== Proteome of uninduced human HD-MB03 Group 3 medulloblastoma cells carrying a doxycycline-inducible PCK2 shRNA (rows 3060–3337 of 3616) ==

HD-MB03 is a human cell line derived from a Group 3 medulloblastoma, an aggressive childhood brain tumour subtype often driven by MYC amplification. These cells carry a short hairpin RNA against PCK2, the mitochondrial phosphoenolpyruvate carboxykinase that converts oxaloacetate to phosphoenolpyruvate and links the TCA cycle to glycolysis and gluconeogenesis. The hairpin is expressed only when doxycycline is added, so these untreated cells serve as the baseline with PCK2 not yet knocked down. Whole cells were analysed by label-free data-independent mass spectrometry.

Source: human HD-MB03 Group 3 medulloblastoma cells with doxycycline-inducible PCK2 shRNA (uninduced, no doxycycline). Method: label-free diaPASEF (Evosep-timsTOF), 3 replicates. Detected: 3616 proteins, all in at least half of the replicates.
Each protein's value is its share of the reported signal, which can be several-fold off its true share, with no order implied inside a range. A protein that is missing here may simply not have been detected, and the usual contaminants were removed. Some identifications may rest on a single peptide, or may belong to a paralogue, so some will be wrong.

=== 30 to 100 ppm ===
AAMDC [Q9H7C9]
AATF [Q9NY61]
ABT1 [Q9ULW3]
ACP2 [P11117]
ACSL4 [O60488]
ADO [Q96SZ5]
AKAP8L [Q9ULX6]
AKR1B10 [O60218]
AKT2 [P31751]
ALDH4A1 [P30038]
ALDH5A1 [P51649]
AMZ2 [Q86W34]
ANAPC5 [Q9UJX4]
AP3S1 [Q92572]
ARHGEF10 [O15013]
ARL6IP5 [O75915]
ARMC1 [Q9NVT9]
BAIAP2L1 [Q9UHR4]
BMI1 [P35226]
BOD1L1 [Q8NFC6]
C1GALT1 [Q9NS00]
CASC3 [O15234]
CAV3/CAV1 [P56539]
CCDC22 [O60826]
CCDC25 [Q86WR0]
CHCHD1 [Q96BP2]
CHCHD6 [Q9BRQ6]
CHEK1 [O14757]
CHLSN [Q9BRJ6]
CHMP7 [Q8WUX9]
CLMN [Q96JQ2]
CLPB [Q9H078]
CNNM3 [Q8NE01]
COX19 [Q49B96]
COX6C [P09669]
CPPED1 [Q9BRF8]
CRYBG3 [Q68DQ2]
CSNK1D [P48730]
CTNNB1 [P35222]
CZIB [Q9NWV4]
DDX51 [Q8N8A6]
DERA [Q9Y315]
DHFR [P00374]
DHRS3 [O75911]
DLG3 [Q92796]
DNAJC11 [Q9NVH1]
DTNBP1 [Q96EV8]
DUS1L [Q6P1R4]
DVL1 [O14640]
EEF1AKMT2 [Q5JPI9]
EEF2K [O00418]
EHHADH [Q08426]
EIF2AK3 [Q9NZJ5]
ETFDH [Q16134]
FAH [P16930]
FKBP10 [Q96AY3]
GCLM [P48507]
GFUS [Q13630]
GLE1 [Q53GS7]
GNL3L [Q9NVN8]
GNS [P15586]
GOLPH3 [Q9H4A6]
GOSR2 [O14653]
GPSM1 [Q86YR5]
HMGN5 [P82970]
HS1BP3 [Q53T59]
IPO11 [Q9UI26]
IPO8 [O15397]
ITGA4 [P13612]
JTB [O76095]
KATNB1 [Q9BVA0]
KRI1 [Q8N9T8]
LAMA5 [O15230]
LIMD1 [Q9UGP4]
LRRFIP1 [Q32MZ4]
LZTFL1 [Q9NQ48]
MAPK3 [P27361]
MED8 [Q96G25]
MGME1 [Q9BQP7]
MIEN1 [Q9BRT3]
MINPP1 [Q9UNW1]
MPP7 [Q5T2T1]
MRM2 [Q9UI43]
MRPL21 [Q7Z2W9]
MRPS16 [Q9Y3D3]
MT-CO1 [P00395]
MTHFS [P49914]
NARS2 [Q96I59]
NCAPD3 [P42695]
NEU1 [Q99519]
NFIA [Q12857]
NKIRAS2 [Q9NYR9]
NME3 [Q13232]
NOM1 [Q5C9Z4]
NOTCH2 [Q04721]
NRAS [P01111]
OARD1 [Q9Y530]
OGFR [Q9NZT2]
OPA1 [O60313]
OSGEP [Q9NPF4]
OTUD4 [Q01804]
OTUD7B [Q6GQQ9]
PANK4 [Q9NVE7]
POGK [Q9P215]
PPIG [Q13427]
PPM1E [Q8WY54]
PREPL [Q4J6C6]
PSMD10 [O75832]
PTCD1 [O75127]
PTGR1 [Q14914]
PTPN9 [P43378]
PTRH2 [Q9Y3E5]
PYM1 [Q9BRP8]
RAB34 [Q9BZG1]
RABEPK [Q7Z6M1]
RALGPS2 [Q86X27]
RAP1A [P62834]
RNASEH2A [O75792]
RPS26 [P62854]
S100A16 [Q96FQ6]
SCYL2 [Q6P3W7]
SLC25A24 [Q6NUK1]
SLC35B2 [Q8TB61]
SLC5A6 [Q9Y289]
SMAD4 [Q13485]
SMG9 [Q9H0W8]
SNAPIN [O95295]
SP3 [Q02447]
SPAG7 [O75391]
SPC24 [Q8NBT2]
SREK1 [Q8WXA9]
SRSF4 [Q08170]
STAU2 [Q9NUL3]
SUPT7L [O94864]
SURF4 [O15260]
TAB1 [Q15750]
TAF12 [Q16514]
TAF6L [Q9Y6J9]
TAF9B [Q9HBM6]
TEKT5 [Q96M29]
TGS1 [Q96RS0]
TIMM13 [Q9Y5L4]
TMEM165 [Q9HC07]
TMEM237 [Q96Q45]
TRIM33 [Q9UPN9]
TRMT1 [Q9NXH9]
TTC1 [Q99614]
TXNIP [Q9H3M7]
UBE3C [Q15386]
UBXN4 [Q92575]
UTP11 [Q9Y3A2]
VPS37B [Q9H9H4]
VPS72 [Q15906]
WARS2 [Q9UGM6]
WDR6 [Q9NNW5]
YBX2 [Q9Y2T7]
ZCCHC3 [Q9NUD5]
ZNF486 [Q96H40]

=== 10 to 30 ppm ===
ACOT9 [Q9Y305]
ANKFY1 [Q9P2R3]
ASH1L [Q9NR48]
ATF2 [P15336]
ATP6V0D1 [P61421]
BCL2L13 [Q9BXK5]
BCOR [Q6W2J9]
CAMSAP3 [Q9P1Y5]
CARMIL2 [Q6F5E8]
CCNT1 [O60563]
CD47 [Q08722]
CDC42EP3 [Q9UKI2]
CFDP1 [Q9UEE9]
CLPTM1L [Q96KA5]
CNN2 [Q99439]
COG6 [Q9Y2V7]
COMT [P21964]
COPE [O14579]
CXXC1 [Q9P0U4]
DCP1B [Q8IZD4]
DHCR7 [Q9UBM7]
DIABLO [Q9NR28]
DOCK8 [Q8NF50]
DPAGT1 [Q9H3H5]
DUS2 [Q9NX74]
EDEM3 [Q9BZQ6]
EFL1 [Q7Z2Z2]
EIF1AD [Q8N9N8]
ERAP1 [Q9NZ08]
EXOC1 [Q9NV70]
FKBP14 [Q9NWM8]
FOXD4/FOXD4L6/FOXD4L5/… [Q12950]
GCFC2 [P16383]
GOLGA4 [Q13439]
GPATCH8 [Q9UKJ3]
HDAC2 [Q92769]
HDAC5 [Q9UQL6]
HERC4 [Q5GLZ8]
HOMER1 [Q86YM7]
INTS5 [Q6P9B9]
ISCA1 [Q9BUE6]
ISL2 [Q96A47]
KIN [O60870]
KNSTRN [Q9Y448]
KNTC1 [P50748]
L2HGDH [Q9H9P8]
LPCAT2 [Q7L5N7]
LYRM7 [Q5U5X0]
MED15 [Q96RN5]
MEX3A [A1L020]
MRPL57 [Q9BQC6]
MRPS35 [P82673]
MVD [P53602]
MVK [Q03426]
NACC1 [Q96RE7]
NADK2 [Q4G0N4]
NCOA6 [Q14686]
NECAP2 [Q9NVZ3]
NMRAL1 [Q9HBL8]
NOL8 [Q76FK4]
NR3C1 [P04150]
NSMCE1 [Q8WV22]
NSRP1 [Q9H0G5]
PAK1 [Q13153]
PARL [Q9H300]
PI4K2A [Q9BTU6]
PIP4K2B [P78356]
PITX1/PITX2 [P78337]
PLEKHA7 [Q6IQ23]
POLRMT [O00411]
PPIP5K2 [O43314]
PPP2R5A [Q15172]
PURB [Q96QR8]
PUS7L [Q9H0K6]
RABGAP1 [Q9Y3P9]
RLIG1 [Q8N999]
RPUSD3 [Q6P087]
SAAL1 [Q96ER3]
SCARF2 [Q96GP6]
SCRN1 [Q12765]
SERPINF1 [P36955]
SH3BGRL2 [Q9UJC5]
SLC25A19 [Q9HC21]
SMC5 [Q8IY18]
SMYD5 [Q6GMV2]
SPATS2 [Q86XZ4]
SPECC1L [Q69YQ0]
SPR [P35270]
STAG2 [Q8N3U4]
STK38 [Q15208]
STK4 [Q13043]
STRN4 [Q9NRL3]
STX18 [Q9P2W9]
SUPT20H [Q8NEM7]
TBK1 [Q9UHD2]
TCF20 [Q9UGU0]
THNSL1 [Q8IYQ7]
TIMM23 [O14925]
TIMM9 [Q9Y5J7]
TLK1 [Q9UKI8]
TM9SF2 [Q99805]
TMEM147 [Q9BVK8]
TOR1AIP2 [Q8NFQ8]
TRAPPC1 [Q9Y5R8]
TRPM6 [Q9BX84]
TTF2 [Q9UNY4]
UBE4A [Q14139]
UBE4B [O95155]
UNC13C [Q8NB66]
URI1 [O94763]
UTP23 [Q9BRU9]
VIRMA [Q69YN4]
VPS33A [Q96AX1]
WDCP [Q9H6R7]
WDFY1 [Q8IWB7]
YIPF5 [Q969M3]
YTHDC2 [Q9H6S0]
ZNF24 [P17028]
ZNF281 [Q9Y2X9]
ZW10 [O43264]